ARHGDIB – Rho GDP dissociation inhibitor beta in Gallus gallus

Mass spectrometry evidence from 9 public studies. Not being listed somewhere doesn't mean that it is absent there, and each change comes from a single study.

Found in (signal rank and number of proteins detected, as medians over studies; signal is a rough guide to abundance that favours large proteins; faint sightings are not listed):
• bursa of Fabricius (Gallus gallus with Reticuloendotheliosis virus)  rank 240 of 5600 (1 study)
• skeletal muscle  rank 310 of 1000 (1 study)
• DT40 cells  rank 850 of 5100 (2 studies, 510 to 1200)
• embryonic fibroblasts  rank 600 of 2300 (1 study)
• brain  rank 1100 of 6300 (1 study)
• chondrogenic micromass culture  rank 1300 of 5900 (1 study)
• liver  rank 2000 of 5300 (1 study)
• midbrain  rank 2700 of 5800 (1 study)